## DSS1(V), Protein DSS1 HOMOLOG ON CHROMOSOME V, Arabidopsis thaliana

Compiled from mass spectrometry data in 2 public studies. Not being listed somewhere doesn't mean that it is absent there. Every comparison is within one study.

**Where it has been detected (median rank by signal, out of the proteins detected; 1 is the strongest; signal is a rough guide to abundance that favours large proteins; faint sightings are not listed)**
  mature pollen	#840 of 3700 (1 study)

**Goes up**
  Arabidopsis thaliana plants | carbon starvation vs control with carbon, in atg5 knockout | 2.5x (n=4)
  Arabidopsis thaliana plants | nitrogen starvation vs control with nitrogen, in atg7 knockout | 2.1x (n=4)
  Arabidopsis thaliana plants | nitrogen starvation vs control with nitrogen, in atg8 nine-gene mutant | 1.8x (n=4)